# Cyp2b19 (Cytochrome P450 2B19) in Mus musculus

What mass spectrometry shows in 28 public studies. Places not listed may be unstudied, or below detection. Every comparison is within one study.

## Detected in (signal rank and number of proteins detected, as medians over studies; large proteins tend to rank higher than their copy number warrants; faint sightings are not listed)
lung: rank 930 of 3900 (10 studies, middle half 710 to 2100)
trachea: rank 800 of 1300 (1 study)
brown adipose tissue: rank 3000 of 7000 (2 studies, 1900 to 4000)
small intestine: rank 3000 of 6900 (1 study)
jejunum: rank 3300 of 7600 (2 studies, 3000 to 3700)
lung tumor: rank 3000 of 5500 (1 study)
paw skin: rank 3900 of 6900 (2 studies, 2900 to 4900)
intestine: rank 4300 of 8000 (1 study)
subcutaneous adipose tissue: rank 6100 of 8700 (1 study)

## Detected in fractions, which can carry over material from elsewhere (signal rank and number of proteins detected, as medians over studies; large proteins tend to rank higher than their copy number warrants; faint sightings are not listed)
lung, extracellular vesicles: rank 570 of 2600 (1 study)

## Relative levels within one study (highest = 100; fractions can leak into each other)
lung 100

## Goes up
mouse small intestinal organoids grown in culture; hymeglusin vs untreated control: 2.8× (n=3)
mini-gut organoids grown from mouse Lgr5+ intestinal stem cells in Matrigel; differentiated enterocyte-like state (Wnt inhibition with IWP-2) vs crypt-like state (Wnt stimulation with CHIR99021): 42× (n=3)
liver of BALB/c nude mice; SEKI melanoma xenograft cachexia vs tumour-free controls, males: 1.5× (n=2)
liver of male C57BL/6 mice; CCl4 vs olive oil control: 2.4× (n=3)
back skin of adult mice; cligosiban vs vehicle gel, both with imiquimod: 1.8× (n=6)

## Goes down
liver of C57BL/6N-background mice; Apc/Smad4 intestinal cancer cachexia vs wild-type littermates, males: 1.7× (n=2)
liver of male C57BL/6 mice; NPLC0393 vs no NPLC0393, both with CCl4: 1.5× (n=3)
liver of mice; HPRT1 DsiRNA lipid nanoparticles vs no lipid nanoparticles, wild type: 3.5× (n=3)
lung of adult C57BL/6J mice; bleomycin (21 days) vs PBS, in wild type: 1.7× (n=3)
primary hepatocytes isolated from liver of adult male C57BL/6NTac mice and 2D-cultured vs liver of adult male C57BL/6NTac mice; 24 h 2D culture of primary hepatocytes vs whole liver: quantified only in Liver (n=8)

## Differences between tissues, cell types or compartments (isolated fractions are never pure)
Mus musculus; Lgr5-high cells vs Lgr5-low cells: 3.6× lower (n=12)
Mus musculus; lung vs kidney: quantified only in lung (n=3)